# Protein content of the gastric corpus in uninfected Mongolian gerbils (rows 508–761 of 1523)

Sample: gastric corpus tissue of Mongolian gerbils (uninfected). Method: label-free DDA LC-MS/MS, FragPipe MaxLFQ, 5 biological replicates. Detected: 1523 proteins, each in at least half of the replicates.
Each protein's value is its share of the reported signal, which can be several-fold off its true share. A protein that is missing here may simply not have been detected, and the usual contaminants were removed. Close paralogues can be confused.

XP_021499463.1 (sodium/hydrogen exchanger 1): 0.018%; XP_021516196.1 (cytoskeleton-associated protein 4): 0.018%; Sec22b (Vesicle-trafficking protein SEC22b) from Rattus norvegicus: 0.018%; XP_003510184.1 (RNA-binding protein 14 isoform X1): 0.018%; XP_021488044.1 (6-phosphogluconate dehydrogenase, decarboxylating): 0.018%; XP_021516500.1 (MICOS complex subunit MIC26): 0.018%; XP_021503722.1 (3-ketoacyl-CoA thiolase B, peroxisomal-like): 0.018%; XP_021487507.1 (ATP synthase subunit gamma, mitochondrial isoform X1): 0.018%; XP_021513452.1 (redox-regulatory protein FAM213A isoform X1): 0.018%; XP_021503680.1 (T-complex protein 1 subunit theta): 0.018%; XP_021497925.1 (atlastin-3): 0.018%; XP_021513110.1 (disintegrin and metalloproteinase domain-containing protein 10): 0.018%, found in 4 of 5; XP_021505970.1 (pyruvate carboxylase, mitochondrial): 0.018%; XP_021488685.1 (MICOS complex subunit MIC13): 0.018%; Ywhah (14-3-3 protein eta) from Mus musculus: 0.017%; XP_021483265.1 (plasmalemma vesicle-associated protein): 0.017%; XP_021502140.1 (matrin-3 isoform X1): 0.017%; XP_021499771.1 (testin): 0.017%; XP_021493765.1 (NADH dehydrogenase [ubiquinone] 1 alpha subcomplex subunit 13): 0.017%; XP_003509126.1 (guanine nucleotide-binding protein subunit beta-4): 0.017%; XP_021491125.1: 0.017%; XP_021505726.1 (annexin A3): 0.017%; XP_021494974.1: 0.017%; XP_021489475.1 (prolargin): 0.017%; XP_021512842.1 (high mobility group nucleosome-binding domain-containing protein 3 isoform X1): 0.017%; XP_021505803.1 (carnitine O-acetyltransferase): 0.017%.
XP_021511142.1 (leukotriene A-4 hydrolase): 0.017%; XP_021504158.1 (ras suppressor protein 1): 0.017%; XP_021515978.1 (rRNA 2'-O-methyltransferase fibrillarin): 0.017%; XP_021487155.1 (hydroxymethylglutaryl-CoA lyase, mitochondrial isoform X1): 0.017%; XP_021504692.1 (AP-2 complex subunit beta isoform X1): 0.017%; XP_021486618.1 (collagen alpha-1(XVIII) chain isoform X1): 0.017%; XP_021515515.1 (transcription intermediary factor 1-beta): 0.017%; XP_021498241.1 (echinoderm microtubule-associated protein-like 1 isoform X1): 0.017%; XP_021500817.1 (cystathionine beta-synthase isoform X1): 0.017%; XP_021504887.1 (hsp90 co-chaperone Cdc37): 0.017%; XP_021507501.1 (neutral alpha-glucosidase AB isoform X2): 0.017%; XP_021494852.1 (centromere protein V): 0.017%; XP_021503461.1 (Golgi membrane protein 1 isoform X1): 0.016%; XP_021494505.1 (coatomer subunit gamma-1): 0.016%; XP_021484488.1 (potassium voltage-gated channel subfamily E member 2): 0.016%; XP_021520537.1 (methyl-CpG-binding protein 2 isoform X1): 0.016%; XP_021496995.1 (adenosylhomocysteinase 3 isoform X2): 0.016%; XP_021508037.1 (splicing factor 3A subunit 1): 0.016%; XP_021483350.1 (collagen alpha-1(XI) chain, partial): 0.016%; XP_021492441.1 (ras-related C3 botulinum toxin substrate 2 isoform X1): 0.016%; XP_021507768.1 (heterogeneous nuclear ribonucleoprotein A1 isoform X1): 0.016%; XP_006992688.1 (ubiquitin-conjugating enzyme E2 variant 1): 0.016%; XP_021511736.1 (CD166 antigen isoform X1): 0.016%; XP_021498271.1 (4-trimethylaminobutyraldehyde dehydrogenase): 0.016%; XP_021511542.1 (chloride intracellular channel protein 1): 0.016%; XP_021510931.1 (cysteine-rich protein 2): 0.016%.
XP_021508759.1 (plastin-1): 0.016%; XP_021505762.1 (mucin-1): 0.016%; XP_021484051.1 (cysteine and histidine-rich domain-containing protein 1): 0.016%; XP_021498744.1 (membrane-associated progesterone receptor component 2): 0.016%; XP_021488368.1 (drebrin-like protein isoform X1): 0.016%; XP_021515975.1 (adenylate kinase isoenzyme 1): 0.016%; XP_021511169.1 (ATP-binding cassette sub-family D member 3): 0.016%; XP_021508661.1 (protein phosphatase 1 regulatory subunit 12A isoform X1): 0.016%; XP_021511536.1 (valine--tRNA ligase): 0.016%; Hnrnpa3 (Heterogeneous nuclear ribonucleoprotein A3) from Rattus norvegicus: 0.016%; XP_021485426.1 (zinc transporter SLC39A7): 0.015%; XP_021518148.1 (chloride intracellular channel protein 4): 0.015%; XP_021493273.1 (staphylococcal nuclease domain-containing protein 1): 0.015%; XP_021488026.1 (hydroxymethylglutaryl-CoA synthase, mitochondrial): 0.015%, found in 4 of 5; XP_021492486.1 (protein transport protein Sec23B isoform X1): 0.015%; XP_021515346.1 (PDZ and LIM domain protein 5 isoform X1): 0.015%; RAC1 (Ras-related C3 botulinum toxin substrate 1) from Canis lupus: 0.015%; XP_021506651.1 (band 4.1-like protein 1 isoform X5): 0.015%; XP_021489906.1 (serine/threonine-protein phosphatase 6 regulatory subunit 3 isoform X1): 0.015%; XP_021483501.1 (alpha-parvin): 0.015%; XP_021491545.1 (eukaryotic translation initiation factor 3 subunit C isoform X1): 0.015%; XP_021504186.1 (NADH-ubiquinone oxidoreductase 75 kDa subunit, mitochondrial): 0.015%; XP_021494089.1 (EH domain-containing protein 1): 0.015%; XP_021514845.1 (ankyrin-3 isoform X1): 0.015%; XP_021488326.1 (murinoglobulin-2-like): 0.015%; XP_021489775.1 (retinoic acid-induced protein 3): 0.015%.
XP_021490288.1 (fibrinogen beta chain): 0.015%; Syncrip (Heterogeneous nuclear ribonucleoprotein Q) from Mus musculus: 0.015%; XP_021517525.1 (NAD(P)H-hydrate epimerase): 0.015%; XP_021488395.1 (protein NipSnap homolog 1): 0.015%; XP_021500537.1 (histone H1.1): 0.015%; XP_021486586.1 (2,4-dienoyl-CoA reductase, mitochondrial): 0.015%; XP_021491136.1 (translation initiation factor eIF-2B subunit delta isoform X1): 0.015%; XP_021492650.1 (ubiquitin carboxyl-terminal hydrolase 5 isoform X1): 0.015%; XP_021516240.1 (aquaporin-4 isoform X1): 0.015%; XP_021504290.1 (aspartate--tRNA ligase, cytoplasmic): 0.015%; XP_021500144.1 (citrate lyase subunit beta-like protein, mitochondrial): 0.015%; Rpl35a (Large ribosomal subunit protein eL33) from Mus musculus: 0.015%; XP_021494539.1 (vacuolar protein sorting-associated protein 13C, partial): 0.014%; XP_021504538.1 (AP-3 complex subunit delta-1): 0.014%; XP_021517063.1 (hydroxyacid-oxoacid transhydrogenase, mitochondrial isoform X1): 0.014%; XP_021511675.1 (dolichyl-diphosphooligosaccharide--protein glycosyltransferase subunit STT3B): 0.014%; XP_021496914.1 (radixin isoform X1): 0.014%; XP_021510224.1 (laminin subunit alpha-2): 0.014%; XP_021502791.1 (junctional adhesion molecule A): 0.014%; XP_021499319.1 (T-complex protein 1 subunit beta): 0.014%; XP_021501610.1 (mitogen-activated protein kinase 1): 0.014%; XP_021506148.1 (voltage-dependent anion-selective channel protein 3 isoform X1): 0.014%; XP_021508616.1 (heat shock 70 kDa protein 4L): 0.014%; XP_021482452.1 (tRNA-splicing ligase RtcB homolog): 0.014%; XP_021503276.1 (EH domain-containing protein 4): 0.014%; XP_021503704.1 (serine/threonine-protein kinase OSR1): 0.014%.
XP_021493658.1 (SH2 domain-containing protein 4A): 0.014%; XP_021482835.1 (non-POU domain-containing octamer-binding protein): 0.014%, found in 4 of 5; XP_021516808.1 (carnitine O-palmitoyltransferase 2, mitochondrial): 0.014%; XP_021493090.1 (THO complex subunit 4): 0.014%; XP_021490291.1 (fibrinogen alpha chain): 0.014%; XP_021507811.1 (V-type proton ATPase subunit B, brain isoform): 0.014%; XP_021504951.1 (3-hydroxyisobutyryl-CoA hydrolase, mitochondrial): 0.014%; XP_021489767.1 (protein TFG isoform X1): 0.014%; XP_021497159.1 (sialic acid synthase): 0.014%; XP_021501909.1 (CD151 antigen): 0.014%; XP_021490880.1 (signal peptidase complex subunit 1): 0.014%, found in 4 of 5; XP_021518396.1 (sulfotransferase 1C2): 0.014%; XP_021514240.1 (epiplakin): 0.014%; XP_021492193.1 (glutathione reductase, mitochondrial): 0.014%; XP_021505986.1 (dehydrogenase/reductase SDR family member 4): 0.014%; XP_021510644.1 (ubiquinone biosynthesis protein COQ9, mitochondrial): 0.014%; Rab7a (Ras-related protein Rab-7a) from Mus musculus: 0.014%; XP_021493402.1 (T-complex protein 1 subunit gamma): 0.014%; XP_021505279.1 (proteasome subunit alpha type-1): 0.014%; XP_021519252.1 (uncharacterized protein LOC110565804, partial): 0.014%, found in 3 of 5; XP_021505418.1 (neuroplastin isoform X1): 0.014%, found in 4 of 5; XP_021482191.1 (apoptosis-inducing factor 1, mitochondrial isoform X1): 0.014%; XP_021509888.1 (dual specificity mitogen-activated protein kinase kinase 1): 0.014%; Eif2s1 (Eukaryotic translation initiation factor 2 subunit 1) from Rattus norvegicus: 0.014%; NP_077373.2 (abl interactor 1): 0.014%; XP_021507745.1 (enoyl-CoA delta isomerase 2, mitochondrial isoform X1): 0.014%.
XP_021487496.1 (complement C3): 0.014%; XP_021500729.1 (cytoplasmic dynein 1 heavy chain 1): 0.013%; XP_021484451.1 (cytochrome b5): 0.013%; XP_021507233.1 (fibronectin isoform X7): 0.013%; XP_021489976.1 (coiled-coil domain-containing protein 47): 0.013%; XP_021491102.1 (prolactin regulatory element-binding protein): 0.013%; XP_021492715.1 (tyrosine--tRNA ligase, cytoplasmic isoform X1): 0.013%; XP_021519395.1 (sorting nexin-2): 0.013%; XP_021515357.1 (transmembrane emp24 domain-containing protein 9): 0.013%; XP_021513898.1 (asporin): 0.013%; XP_021509281.1 (electron transfer flavoprotein-ubiquinone oxidoreductase, mitochondrial): 0.013%; XP_005370422.1 (dynamin-1-like protein isoform X12): 0.013%; XP_021516402.1 (junction plakoglobin): 0.013%; XP_021497124.1 (lipolysis-stimulated lipoprotein receptor isoform X1): 0.013%; XP_021495572.1 (erlin-2 isoform X1): 0.013%; XP_021514391.1 (protein NDRG1): 0.013%; XP_021514691.1 (sorbin and SH3 domain-containing protein 2 isoform X3): 0.013%; XP_021483629.1 (biglycan): 0.013%; XP_021492253.1 (coatomer subunit beta'): 0.013%; XP_021511244.1 (epoxide hydrolase 1): 0.013%; XP_021487475.1 (malectin isoform X1): 0.013%; XP_021514743.1 (utrophin-like, partial): 0.013%; XP_021503774.1 (glycine--tRNA ligase): 0.013%; XP_021483159.1 (2',3'-cyclic-nucleotide 3'-phosphodiesterase isoform X1): 0.013%; XP_021497640.1 (importin subunit beta-1): 0.013%; XP_021507809.1 (nidogen-2): 0.013%.
XP_021515085.1 (lamin-B1): 0.013%; NP_001102452.2 (cofilin-2): 0.013%; XP_021513442.1 (serpin B6-like): 0.013%; XP_021513693.1 (methyltransferase-like protein 7A): 0.013%, found in 4 of 5; XP_021485696.1 (aldo-keto reductase family 1 member C13-like): 0.013%; XP_021491254.1 (lupus La protein): 0.013%; XP_021513900.1 (mimecan): 0.013%; XP_021519083.1 (integrin alpha-1, partial): 0.013%; XP_021505197.1 (NADH dehydrogenase [ubiquinone] 1 alpha subcomplex subunit 3): 0.013%; XP_021507682.1 (stromal interaction molecule 1 isoform X1): 0.013%; XP_021486361.1 (neuroblast differentiation-associated protein AHNAK-like, partial): 0.012%; XP_021506906.1 (protein diaphanous homolog 1 isoform X1): 0.012%, found in 4 of 5; XP_021511464.1 (alcohol dehydrogenase class-3): 0.012%; XP_021506263.1 (coatomer subunit alpha isoform X1): 0.012%; XP_021489415.1 (potassium voltage-gated channel subfamily KQT member 1): 0.012%; XP_021494914.1 (cytoplasmic dynein 1 intermediate chain 2 isoform X3): 0.012%; XP_021507913.1 (26S proteasome non-ATPase regulatory subunit 6): 0.012%; XP_021514687.1 (PDZ and LIM domain protein 3): 0.012%; XP_021499362.1 (alpha-adducin isoform X1): 0.012%; XP_021511433.1 (mucin-5AC-like): 0.012%; XP_021512150.1 (peroxiredoxin-6): 0.012%; XP_021499303.1 (cullin-associated NEDD8-dissociated protein 1): 0.012%; XP_021499249.1 (ribosomal protein S6 kinase alpha-1 isoform X1): 0.012%; XP_021501345.1 (band 4.1-like protein 2 isoform X1): 0.012%; XP_021510744.1 (protein kinase C delta-binding protein): 0.012%; XP_021509839.1 (protein AHNAK2 isoform X2): 0.012%, found in 4 of 5.
XP_021493750.1 (manganese-transporting ATPase 13A1): 0.012%, found in 4 of 5; XP_021511469.1 (alcohol dehydrogenase 1): 0.012%; NP_001193542.1 (eIF5-mimic protein 2): 0.012%; Sec11c (Signal peptidase complex catalytic subunit SEC11C) from Mus musculus: 0.012%; XP_021507099.1 (clathrin interactor 1 isoform X3): 0.012%; XP_021483979.1 (utrophin-like, partial): 0.012%; XP_021483737.1 (thioredoxin): 0.012%, found in 4 of 5; RPL10 (Large ribosomal subunit protein uL16) from Papio anubis: 0.012%; XP_021497062.1 (acyl-coenzyme A thioesterase 13): 0.012%; XP_021509871.1 (laminin subunit beta-1 isoform X1): 0.012%; XP_021514199.1 (protein LYRIC isoform X2): 0.012%; XP_021500740.1 (sulfide:quinone oxidoreductase, mitochondrial): 0.012%; XP_005348170.1 (40S ribosomal protein SA): 0.012%; XP_021510094.1 (keratin, type II cytoskeletal 7): 0.012%; XP_021515758.1 (isocitrate dehydrogenase): 0.012%; XP_021499548.1 (arfaptin-1 isoform X1): 0.012%; XP_021506518.1 (kinectin): 0.012%; XP_021497845.1 (vasodilator-stimulated phosphoprotein isoform X1): 0.011%; XP_021501899.1 (interferon-induced transmembrane protein 3): 0.011%; XP_012975627.1 (peptidyl-prolyl cis-trans isomerase FKBP2 isoform X6): 0.011%; XP_021507968.1 (protein NDRG2 isoform X1): 0.011%; XP_021485086.1 (UMP-CMP kinase): 0.011%; XP_021515794.1 (GDP-L-fucose synthase): 0.011%; XP_021488294.1 (V-type proton ATPase subunit E 1): 0.011%, found in 4 of 5; XP_021514101.1 (L-threonine 3-dehydrogenase, mitochondrial): 0.011%; XP_021507467.1 (prostaglandin reductase 1): 0.011%.
XP_021518266.1 (acylamino-acid-releasing enzyme): 0.011%; NP_001119520.1 (translation machinery-associated protein 7): 0.011%, found in 4 of 5; XP_021506088.1 (CD2-associated protein): 0.011%; XP_021498622.1 (protein transport protein Sec24C isoform X1): 0.011%; XP_021483290.1 (beta-1-syntrophin-like, partial): 0.011%; XP_021495914.1 (STE20-like serine/threonine-protein kinase isoform X1): 0.011%; XP_021508566.1 (MICOS complex subunit Mic19-like): 0.011%; XP_021508456.1 (leucine-rich PPR motif-containing protein, mitochondrial): 0.011%; XP_021494620.1 (traB domain-containing protein isoform X1): 0.011%, found in 4 of 5; XP_021516474.1 (twinfilin-1): 0.011%; XP_021499484.1 (KN motif and ankyrin repeat domain-containing protein 2): 0.011%; XP_021499984.1 (small integral membrane protein 20): 0.011%; NP_001252892.1 (splicing factor 3B subunit 1): 0.011%; XP_021497690.1 (puromycin-sensitive aminopeptidase): 0.011%; XP_021499770.1 (caveolin-2): 0.011%; XP_021496940.1 (40S ribosomal protein S24, partial): 0.011%; XP_021513977.1 (enoyl-[acyl-carrier-protein] reductase, mitochondrial isoform X1): 0.011%; XP_021483058.1 (transcription factor A, mitochondrial-like): 0.011%; XP_021513479.1 (melanoma inhibitory activity protein 3 isoform X1): 0.011%; XP_021483157.1 (ATP-citrate synthase): 0.011%; XP_021505143.1 (chloride intracellular channel protein 5): 0.011%; XP_021490303.1 (protein FAM162A): 0.011%; XP_021483758.1 (corticosteroid-binding globulin-like): 0.011%; XP_021487947.1 (peroxiredoxin-2): 0.011%; XP_021491382.1 (lethal(2) giant larvae protein homolog 2): 0.011%; XP_021518043.1 (dystrobrevin alpha): 0.011%.
XP_021518623.1 (glutamine--tRNA ligase): 0.011%; XP_021497764.1 (clustered mitochondria protein homolog isoform X1): 0.011%; XP_021505666.1 (cation-dependent mannose-6-phosphate receptor): 0.011%; XP_021507337.1 (mitochondrial 2-oxoglutarate/malate carrier protein): 0.011%; XP_021495535.1 (protein ABHD14B): 0.011%; XP_021513965.1 (protein 4.1 isoform X1): 0.011%; XP_021512463.1 (V-type proton ATPase catalytic subunit A, partial): 0.011%; XP_021482984.1 (apoptosis inhibitor 5 isoform X2): 0.01%; XP_021490047.1 (aldose 1-epimerase): 0.01%; XP_021518807.1 (eukaryotic translation initiation factor 2 subunit 2 isoform X1): 0.01%; NP_001039154.1 (26S proteasome regulatory subunit 4): 0.01%; XP_021499740.1 (NADP-dependent malic enzyme, mitochondrial isoform X1): 0.01%; XP_021490195.1 (T-complex protein 1 subunit eta): 0.01%; XP_021505945.1 (dipeptidyl peptidase 3): 0.01%; XP_021488251.1 (fatty acid 2-hydroxylase): 0.01%; XP_021493865.1 (constitutive coactivator of PPAR-gamma-like protein 1): 0.01%; XP_021515524.1 (NEDD8-conjugating enzyme Ubc12): 0.01%, found in 4 of 5; XP_021483645.1 (eukaryotic translation initiation factor 2 subunit 3, Y-linked): 0.01%, found in 4 of 5; XP_021513447.1 (valacyclovir hydrolase): 0.01%; XP_021486594.1 (unconventional myosin-Id): 0.01%.